Porphobilinogen deaminase (hemC) in Pseudomonas putida [Q88RE5]

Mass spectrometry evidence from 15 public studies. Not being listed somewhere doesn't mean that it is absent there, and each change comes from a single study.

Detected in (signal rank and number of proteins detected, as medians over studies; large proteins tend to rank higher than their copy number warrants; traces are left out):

  cultured cells [no. 940 of 2000 (15 studies, middle half 880 to 1000)]

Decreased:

  p-coumarate added to D-alanine and L-malate vs D-alanine and L-malate alone [engineered Pseudomonas putida KT2440 strain grown in M9 minimal medium]: 1.5× (n=3)
  acetate vs glucose as carbon source [Pseudomonas putida KT2440 wild-type strain cultures]: 2.3× (n=3)